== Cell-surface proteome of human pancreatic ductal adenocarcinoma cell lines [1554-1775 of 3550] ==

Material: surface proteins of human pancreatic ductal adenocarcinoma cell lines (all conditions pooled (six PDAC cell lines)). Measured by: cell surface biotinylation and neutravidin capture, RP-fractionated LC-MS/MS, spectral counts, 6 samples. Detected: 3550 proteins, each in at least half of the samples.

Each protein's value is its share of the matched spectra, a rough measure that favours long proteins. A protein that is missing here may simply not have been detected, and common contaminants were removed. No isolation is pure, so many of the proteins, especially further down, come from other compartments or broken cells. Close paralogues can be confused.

• TCEAL4 – Transcription elongation factor A protein-like 4 — 82 ppm, known location: nucleus
• TBC1D5 – TBC1 domain family member 5 — 82 ppm, known location: endosome membrane and cytoplasmic vesicle
• SEC22B – Vesicle-trafficking protein SEC22b — 81 ppm, known location: endoplasmic reticulum and Golgi
• GNS – N-acetylglucosamine-6-sulfatase — 81 ppm, known location: lysosome
• NAALADL2 – Inactive N-acetylated-alpha-linked acidic dipeptidase-like protein 2 — 81 ppm, known location: membrane
• DDX5 – Probable ATP-dependent RNA helicase DDX5 — 81 ppm, known location: nucleus and nucleolus
• NME2P1 – Putative nucleoside diphosphate kinase — 81 ppm
• PSMD8 – 26S proteasome non-ATPase regulatory subunit 8 — 81 ppm
• SGPL1 – Sphingosine-1-phosphate lyase 1 — 81 ppm, known location: endoplasmic reticulum
• EIF2B1 – Translation initiation factor eIF2B subunit alpha — 81 ppm, known location: cytoplasm and cytosol
• ACOT8 – Acyl-coenzyme A thioesterase 8 — 81 ppm, known location: peroxisome
• PHAX – Phosphorylated adapter RNA export protein — 81 ppm, known location: nucleus and nucleoplasm
• NDUFV1 – NADH dehydrogenase [ubiquinone] flavoprotein 1, mitochondrial — 80 ppm, known location: mitochondrion
• PALLD – Palladin — 80 ppm, known location: cytoplasm and cytoskeleton
• TMEM33 – Transmembrane protein 33 — 80 ppm, known location: endoplasmic reticulum and melanosome
• MAP2K1 – Dual specificity mitogen-activated protein kinase kinase 1 — 80 ppm, known location: cytoplasm and cytoskeleton
• RTRAF – RNA transcription, translation and transport factor protein — 80 ppm, known location: nucleus and cytoplasm
• MVD – Diphosphomevalonate decarboxylase — 80 ppm, known location: cytoplasm
• SNRPD3 – Small nuclear ribonucleoprotein Sm D3 — 80 ppm, known location: cytoplasm and cytosol
• NCK1 – SH2/SH3 adapter protein NCK1 — 79 ppm, known location: cytoplasm and endoplasmic reticulum
• FKBP5 – Peptidyl-prolyl cis-trans isomerase FKBP5 — 79 ppm, known location: cytoplasm and nucleus
• FKBP14 – Peptidyl-prolyl cis-trans isomerase FKBP14 — 79 ppm, known location: endoplasmic reticulum
• ZW10 – Centromere/kinetochore protein zw10 homolog — 79 ppm, known location: cytoplasm and endoplasmic reticulum
• MSMO1 – Methylsterol monooxygenase 1 — 79 ppm, known location: endoplasmic reticulum
• BST1 – ADP-ribosyl cyclase/cyclic ADP-ribose hydrolase 2 — 79 ppm, known location: cell membrane
• DERA – Deoxyribose-phosphate aldolase — 79 ppm, known location: cytoplasm and cytoplasmic granule
• AIP – AH receptor-interacting protein — 79 ppm, known location: cytoplasm
• INTS3 – Integrator complex subunit 3 — 79 ppm, known location: nucleus and cytoplasm
• DYNLRB1 – Dynein light chain roadblock-type 1 — 79 ppm, known location: cytoplasm and cytoskeleton
• RPL29 – Large ribosomal subunit protein eL29 — 79 ppm, known location: cytoplasm
• PYCR1 – Pyrroline-5-carboxylate reductase 1, mitochondrial — 79 ppm, known location: mitochondrion
• HUWE1 – E3 ubiquitin-protein ligase HUWE1 — 79 ppm, known location: cytoplasm and nucleus
• GOLGA2 – Golgin subfamily A member 2 — 79 ppm, known location: Golgi and endoplasmic reticulum
• CDKN2AIP – CDKN2A-interacting protein — 79 ppm, known location: nucleus and nucleoplasm
• HDAC1 – Histone deacetylase 1 — 78 ppm, known location: nucleus
• CFB – Complement factor B — 78 ppm, known location: secreted and cell surface
• ACSF2 – Medium-chain acyl-CoA ligase ACSF2, mitochondrial — 78 ppm, known location: mitochondrion
• DAP3 – Small ribosomal subunit protein mS29 — 78 ppm, known location: mitochondrion
• PPM1F – Protein phosphatase 1F — 78 ppm
• EXOC8 – Exocyst complex component 8 — 78 ppm, known location: cytoplasm and perinuclear region
• RPS15A – Small ribosomal subunit protein uS8 — 78 ppm, known location: cytoplasm and nucleus
• CPD – Carboxypeptidase D — 78 ppm, known location: cell membrane
• HEBP1 – Heme-binding protein 1 — 78 ppm, known location: cytoplasm
• MFAP1 – Microfibrillar-associated protein 1 — 78 ppm, known location: nucleus
• ETHE1 – Persulfide dioxygenase ETHE1, mitochondrial — 78 ppm, known location: cytoplasm and nucleus
• RPP30 – Ribonuclease P protein subunit p30 — 78 ppm, known location: nucleus and nucleolus
• MTREX – Exosome RNA helicase MTR4 — 78 ppm, known location: nucleus and nucleoplasm
• RAVER1 – Ribonucleoprotein PTB-binding 1 — 78 ppm, known location: nucleus and cytoplasm
• PLOD1 – Procollagen-lysine,2-oxoglutarate 5-dioxygenase 1 — 78 ppm, known location: rough endoplasmic reticulum membrane
• RIC8A – Chaperone Ric-8A — 78 ppm, known location: cytoplasm and cell cortex
• ISCU – Iron-sulfur cluster assembly enzyme ISCU — 78 ppm, known location: mitochondrion and cytoplasm
• FOXK1 – Forkhead box protein K1 — 78 ppm, known location: nucleus and cytoplasm
• LEO1 – RNA polymerase-associated protein LEO1 — 77 ppm, known location: nucleus
• SNRNP70 – U1 small nuclear ribonucleoprotein 70 kDa — 77 ppm, known location: nucleus and nucleoplasm
• RTN3 – Reticulon-3 — 77 ppm, known location: endoplasmic reticulum and Golgi
• GFM1 – Elongation factor G, mitochondrial — 77 ppm, known location: mitochondrion
• FGFBP1 – Fibroblast growth factor-binding protein 1 — 77 ppm, known location: secreted and extracellular space
• EPS15L1 – Epidermal growth factor receptor substrate 15-like 1 — 77 ppm, known location: cell membrane and nucleus
• MGRN1 – E3 ubiquitin-protein ligase MGRN1 — 77 ppm, known location: early endosome and cytoplasm
• SOD2 – Superoxide dismutase [Mn], mitochondrial — 77 ppm, known location: mitochondrion
• ADSL – Adenylosuccinate lyase — 77 ppm
• MRPS5 – Small ribosomal subunit protein uS5m — 76 ppm, known location: mitochondrion
• SORD – Sorbitol dehydrogenase — 76 ppm, known location: mitochondrion and cell projection
• CYBA – Cytochrome b-245 light chain — 76 ppm, known location: cell membrane
• MAPK1 – Mitogen-activated protein kinase 1 — 76 ppm, known location: cytoplasm and cytoskeleton
• NUDT21 – Cleavage and polyadenylation specificity factor subunit 5 — 76 ppm, known location: nucleus and cytoplasm
• MRPL18 – Large ribosomal subunit protein uL18m — 76 ppm, known location: mitochondrion
• ACOT13 – Acyl-coenzyme A thioesterase 13 — 76 ppm, known location: cytoplasm and cytosol
• ERP44 – Endoplasmic reticulum resident protein 44 — 76 ppm, known location: endoplasmic reticulum
• BCLAF1 – Bcl-2-associated transcription factor 1 — 76 ppm, known location: cytoplasm and nucleus
• PPM1G – Protein phosphatase 1G — 76 ppm, known location: cytoplasm and membrane
• RBM4 – RNA-binding protein 4 — 75 ppm, known location: nucleus and nucleolus
• ACY1 – Aminoacylase-1 — 75 ppm, known location: cytoplasm
• ZNF217 – Zinc finger protein 217 — 75 ppm, known location: nucleus
• ATL2 – Atlastin-2 — 75 ppm, known location: endoplasmic reticulum
• SAMD1 – Sterile alpha motif domain-containing protein 1 — 75 ppm, known location: nucleus and chromosome
• NDUFAF2 – NADH dehydrogenase [ubiquinone] 1 alpha subcomplex assembly factor 2 — 75 ppm, known location: mitochondrion
• BCKDHA – 2-oxoisovalerate dehydrogenase subunit alpha, mitochondrial — 75 ppm, known location: mitochondrion
• CDC73 – Parafibromin — 75 ppm, known location: nucleus
• DCTN2 – Dynactin subunit 2 — 75 ppm, known location: cytoplasm and cytoskeleton
• SMPD4 – Sphingomyelin phosphodiesterase 4 — 75 ppm, known location: endoplasmic reticulum and Golgi
• MRPL50 – Large ribosomal subunit protein mL50 — 75 ppm, known location: mitochondrion
• SUN1 – SUN domain-containing protein 1 — 75 ppm, known location: nucleus
• SLC39A14 – Metal cation symporter ZIP14 — 75 ppm, known location: cell membrane and apical cell membrane
• MRPL37 – Large ribosomal subunit protein mL37 — 75 ppm, known location: mitochondrion
• GLB1 – Beta-galactosidase — 75 ppm, known location: lysosome and cytoplasm
• VCAN – Versican core protein — 74 ppm, known location: secreted and extracellular space
• SUCLG1 – Succinate--CoA ligase [ADP/GDP-forming] subunit alpha, mitochondrial — 74 ppm, known location: mitochondrion
• TJP3 – Tight junction protein ZO-3 — 74 ppm, known location: cell membrane and cell junction
• MRPL3 – Large ribosomal subunit protein uL3m — 74 ppm, known location: mitochondrion
• TMEM51 – Transmembrane protein 51 — 74 ppm, known location: membrane
• PTPN12 – Tyrosine-protein phosphatase non-receptor type 12 — 74 ppm, known location: cytoplasm and cell junction
• TRIR – Telomerase RNA component interacting RNase — 74 ppm
• PTRHD1 – Putative peptidyl-tRNA hydrolase PTRHD1 — 74 ppm
• MRPL23 – Large ribosomal subunit protein uL23m — 74 ppm, known location: mitochondrion
• MRPS6 – Small ribosomal subunit protein bS6m — 74 ppm, known location: mitochondrion
• DDRGK1 – DDRGK domain-containing protein 1 — 74 ppm, known location: endoplasmic reticulum
• SUPT5H – Transcription elongation factor SPT5 — 74 ppm, known location: nucleus
• PAPSS1 – Bifunctional 3'-phosphoadenosine 5'-phosphosulfate synthase 1 — 74 ppm
• FBP1 – Fructose-1,6-bisphosphatase 1 — 74 ppm
• UNC13D – Protein unc-13 homolog D — 74 ppm, known location: cytoplasm and membrane
• ACADSB – Short/branched chain specific acyl-CoA dehydrogenase, mitochondrial — 74 ppm, known location: mitochondrion
• SRP68 – Signal recognition particle subunit SRP68 — 73 ppm, known location: cytoplasm and nucleus
• HEXB – Beta-hexosaminidase subunit beta — 73 ppm, known location: lysosome and cytoplasmic vesicle
• VAMP8 – Vesicle-associated membrane protein 8 — 73 ppm, known location: lysosome and early endosome membrane
• PLOD2 – Procollagen-lysine,2-oxoglutarate 5-dioxygenase 2 — 73 ppm, known location: rough endoplasmic reticulum membrane
• GHITM – Growth hormone-inducible transmembrane protein — 73 ppm, known location: mitochondrion
• MYO1B – Unconventional myosin-Ib — 73 ppm
• NOP58 – Nucleolar protein 58 — 73 ppm, known location: nucleus and nucleolus
• AK1 – Adenylate kinase isoenzyme 1 — 73 ppm, known location: cytoplasm
• TRMT112 – Multifunctional methyltransferase subunit TRM112-like protein — 73 ppm, known location: nucleus and nucleoplasm
• MPST – 3-mercaptopyruvate sulfurtransferase — 73 ppm, known location: cytoplasm and mitochondrion
• SRRT – Serrate RNA effector molecule homolog — 73 ppm, known location: nucleus and nucleoplasm
• GGT3P – Putative glutathione hydrolase 3 proenzyme — 72 ppm, known location: membrane
• MRPS34 – Small ribosomal subunit protein mS34 — 72 ppm, known location: mitochondrion
• GHDC – GH3 domain-containing protein — 72 ppm, known location: endoplasmic reticulum and nucleus
• PNPO – Pyridoxine-5'-phosphate oxidase — 72 ppm
• STX6 – Syntaxin-6 — 72 ppm, known location: Golgi and recycling endosome membrane
• ACAA1 – 3-ketoacyl-CoA thiolase, peroxisomal — 72 ppm, known location: peroxisome
• CSF1 – Macrophage colony-stimulating factor 1 — 72 ppm, known location: cell membrane and secreted
• NDUFB6 – NADH dehydrogenase [ubiquinone] 1 beta subcomplex subunit 6 — 72 ppm, known location: mitochondrion
• TRIP6 – Thyroid receptor-interacting protein 6 — 72 ppm, known location: cytoplasm and cytoskeleton
• COPS3 – COP9 signalosome complex subunit 3 — 72 ppm, known location: cytoplasm and nucleus
• H6PD – GDH/6PGL endoplasmic bifunctional protein — 71 ppm, known location: endoplasmic reticulum
• EMG1 – Ribosomal RNA small subunit methyltransferase NEP1 — 71 ppm, known location: nucleus and nucleolus
• UBE2N – Ubiquitin-conjugating enzyme E2 N — 71 ppm, known location: nucleus and cytoplasm
• NDUFS4 – NADH dehydrogenase [ubiquinone] iron-sulfur protein 4, mitochondrial — 71 ppm, known location: mitochondrion
• SHC1 – SHC-transforming protein 1 — 71 ppm, known location: cytoplasm and cell junction
• HACD3 – Very-long-chain (3R)-3-hydroxyacyl-CoA dehydratase 3 — 71 ppm, known location: endoplasmic reticulum
• TIMM8A – Mitochondrial import inner membrane translocase subunit Tim8 A — 71 ppm, known location: mitochondrion
• CRIP1 – Cysteine-rich protein 1 — 71 ppm
• EFNA5 – Ephrin-A5 — 71 ppm, known location: cell membrane and membrane
• NDUFS8 – NADH dehydrogenase [ubiquinone] iron-sulfur protein 8, mitochondrial — 71 ppm, known location: mitochondrion
• MIX23 – Protein MIX23 — 71 ppm
• TNC – Tenascin — 71 ppm, known location: secreted and extracellular space
• HEXIM1 – Protein HEXIM1 — 71 ppm, known location: nucleus and cytoplasm
• ALDH16A1 – Aldehyde dehydrogenase family 16 member A1 — 71 ppm
• PEPD – Xaa-Pro dipeptidase — 71 ppm
• MTAP – S-methyl-5'-thioadenosine phosphorylase — 71 ppm, known location: cytoplasm and nucleus
• PLXNA2 – Plexin-A2 — 71 ppm, known location: cell membrane
• TRIM25 – E3 ubiquitin/ISG15 ligase TRIM25 — 71 ppm, known location: cytoplasm and stress granule
• IDE – Insulin-degrading enzyme — 70 ppm, known location: cytoplasm and cytosol
• NPM3 – Nucleoplasmin-3 — 70 ppm, known location: nucleus and nucleolus
• NAXE – NAD(P)H-hydrate epimerase — 70 ppm, known location: mitochondrion and secreted
• TCIRG1 – V-type proton ATPase 116 kDa subunit a 3 — 70 ppm, known location: membrane
• EPS8L2 – Epidermal growth factor receptor kinase substrate 8-like protein 2 — 70 ppm, known location: cytoplasm and cell projection
• MRPS31 – Small ribosomal subunit protein mS31 — 70 ppm, known location: mitochondrion
• WDR77 – Methylosome protein WDR77 — 70 ppm, known location: nucleus and cytoplasm
• CTSZ – Cathepsin Z — 70 ppm, known location: lysosome
• PGAM5 – Serine/threonine-protein phosphatase PGAM5, mitochondrial — 70 ppm, known location: mitochondrion
• MAP2K2 – Dual specificity mitogen-activated protein kinase kinase 2 — 70 ppm, known location: cytoplasm and membrane
• PPP2R5C – Serine/threonine-protein phosphatase 2A 56 kDa regulatory subunit gamma isoform — 69 ppm, known location: nucleus and chromosome
• PPP1CB – Serine/threonine-protein phosphatase PP1-beta catalytic subunit — 69 ppm, known location: cytoplasm and nucleus
• STOML2 – Stomatin-like protein 2, mitochondrial — 69 ppm, known location: cell membrane and mitochondrion
• MRPL12 – Large ribosomal subunit protein bL12m — 69 ppm, known location: mitochondrion
• NIPSNAP2 – Protein NipSnap homolog 2 — 69 ppm, known location: mitochondrion
• NUFIP2 – FMR1-interacting protein NUFIP2 — 69 ppm, known location: nucleus and cytoplasm
• PSAT1 – Phosphoserine aminotransferase — 69 ppm
• ISOC2 – Isochorismatase domain-containing protein 2 — 69 ppm, known location: cytoplasm and nucleus
• ATP6V1B2 – V-type proton ATPase subunit B, brain isoform — 69 ppm, known location: apical cell membrane and melanosome
• MRPL47 – Large ribosomal subunit protein uL29m — 69 ppm, known location: mitochondrion
• ASMTL – Probable bifunctional dTTP/UTP pyrophosphatase/methyltransferase protein — 69 ppm
• POFUT1 – GDP-fucose protein O-fucosyltransferase 1 — 69 ppm, known location: endoplasmic reticulum
• ARF6 – ADP-ribosylation factor 6 — 69 ppm, known location: cytoplasm and cytosol
• MRPS17 – Small ribosomal subunit protein uS17m — 69 ppm, known location: mitochondrion
• SEMA4C – Semaphorin-4C — 69 ppm, known location: postsynaptic density membrane and cytoplasmic vesicle
• MACROH2A1 – Core histone macro-H2A.1 — 69 ppm, known location: nucleus and chromosome
• CHD4 – Chromodomain-helicase-DNA-binding protein 4 — 69 ppm, known location: nucleus and cytoplasm
• RPS13 – Small ribosomal subunit protein uS15 — 69 ppm, known location: cytoplasm and nucleus
• EXOSC6 – Exosome complex component MTR3 — 69 ppm, known location: cytoplasm and nucleus
• RPUSD4 – Pseudouridylate synthase RPUSD4, mitochondrial — 69 ppm, known location: mitochondrion and nucleus
• ACOT2 – Acyl-coenzyme A thioesterase 2, mitochondrial — 68 ppm, known location: mitochondrion
• ANP32B – Acidic leucine-rich nuclear phosphoprotein 32 family member B — 68 ppm, known location: nucleus and cytoplasm
• IFIT1 – Antiviral innate immune response effector IFIT1 — 68 ppm, known location: cytoplasm
• IDH3A – Isocitrate dehydrogenase [NAD] subunit alpha, mitochondrial — 68 ppm, known location: mitochondrion
• PEX14 – Peroxisomal membrane protein PEX14 — 68 ppm, known location: peroxisome
• GON7 – EKC/KEOPS complex subunit GON7 — 68 ppm, known location: nucleus
• SAR1A – Small COPII coat GTPase SAR1A — 68 ppm, known location: endoplasmic reticulum and Golgi
• TXNL1 – Thioredoxin-like protein 1 — 68 ppm, known location: cytoplasm and nucleus
• TMX4 – Thioredoxin-related transmembrane protein 4 — 68 ppm, known location: nucleus and endoplasmic reticulum
• FIS1 – Mitochondrial fission 1 protein — 68 ppm, known location: mitochondrion and peroxisome
• FDXR – NADPH:adrenodoxin oxidoreductase, mitochondrial — 68 ppm, known location: mitochondrion
• ADK – Adenosine kinase — 68 ppm, known location: nucleus and cytoplasm
• KPNA3 – Importin subunit alpha-4 — 68 ppm, known location: cytoplasm and nucleus
• BCAP29 – B-cell receptor-associated protein 29 — 68 ppm, known location: endoplasmic reticulum
• SLC16A3 – Monocarboxylate transporter 4 — 68 ppm, known location: cell membrane and basolateral cell membrane
• ITM2B – Integral membrane protein 2B — 68 ppm, known location: Golgi and cell membrane
• HLA-H – Putative HLA class I histocompatibility antigen, alpha chain H — 68 ppm, known location: cell membrane
• PRCC – Proline-rich protein PRCC — 68 ppm, known location: nucleus
• TBC1D24 – TBC1 domain family member 24 — 68 ppm, known location: cell membrane and cytoplasm
• VMP1 – Vacuole membrane protein 1 — 67 ppm, known location: endoplasmic reticulum and cell membrane
• METAP2 – Methionine aminopeptidase 2 — 67 ppm, known location: cytoplasm
• SRSF9 – Serine/arginine-rich splicing factor 9 — 67 ppm, known location: nucleus
• IL17RA – Interleukin-17 receptor A — 67 ppm, known location: cell membrane and secreted
• DTX3L – E3 ubiquitin-protein ligase DTX3L — 67 ppm, known location: cytoplasm and nucleus
• NCLN – BOS complex subunit NCLN — 67 ppm, known location: endoplasmic reticulum
• CD274 – Programmed cell death 1 ligand 1 — 67 ppm, known location: cell membrane and early endosome membrane
• GATAD2B – Transcriptional repressor p66-beta — 67 ppm, known location: nucleus and chromosome
• TMEM165 – Putative divalent cation/proton antiporter TMEM165 — 67 ppm, known location: Golgi
• SEC23B – Protein transport protein Sec23B — 67 ppm, known location: cytoplasmic vesicle and copii-coated vesicle membrane
• ARFIP1 – Arfaptin-1 — 67 ppm, known location: Golgi
• LGALS8 – Galectin-8 — 67 ppm, known location: cytoplasmic vesicle and cytoplasm
• SEC24A – Protein transport protein Sec24A — 66 ppm, known location: cytoplasmic vesicle and copii-coated vesicle membrane
• PEA15 – Astrocytic phosphoprotein PEA-15 — 66 ppm, known location: cytoplasm
• MYL6B – Myosin light chain 6B — 66 ppm
• CSNK1A1 – Casein kinase I isoform alpha — 66 ppm, known location: cytoplasm and cytoskeleton
• COG7 – Conserved oligomeric Golgi complex subunit 7 — 66 ppm, known location: Golgi
• EPPK1 – Epiplakin — 66 ppm, known location: cytoplasm and cytoskeleton
• IGFBP7 – Insulin-like growth factor-binding protein 7 — 66 ppm, known location: secreted
• ITPR3 – Inositol 1,4,5-trisphosphate-gated calcium channel ITPR3 — 66 ppm, known location: endoplasmic reticulum and cytoplasmic vesicle
• PTPA – Serine/threonine-protein phosphatase 2A activator — 66 ppm, known location: cytoplasm and nucleus
• EIF1AX – Eukaryotic translation initiation factor 1A, X-chromosomal — 66 ppm, known location: cytoplasm
• PPP2R2A – Serine/threonine-protein phosphatase 2A 55 kDa regulatory subunit B alpha isoform — 66 ppm
• EBP – 3-beta-hydroxysteroid-Delta(8),Delta(7)-isomerase — 66 ppm, known location: endoplasmic reticulum and nucleus
• RETSAT – All-trans-retinol 13,14-reductase — 66 ppm, known location: endoplasmic reticulum
• PLEKHA1 – Pleckstrin homology domain-containing family A member 1 — 65 ppm, known location: cytoplasm and cell membrane
• NCAPG – Condensin complex subunit 3 — 65 ppm, known location: nucleus and cytoplasm
• PPP1R14B – Protein phosphatase 1 regulatory subunit 14B — 65 ppm, known location: cytoplasm
• MRPS23 – Small ribosomal subunit protein mS23 — 65 ppm, known location: mitochondrion
• ACBD3 – Golgi resident protein GCP60 — 65 ppm, known location: Golgi and mitochondrion
• NRP2 – Neuropilin-2 — 65 ppm, known location: membrane and secreted
• AFAP1L2 – Actin filament-associated protein 1-like 2 — 65 ppm, known location: cytoplasm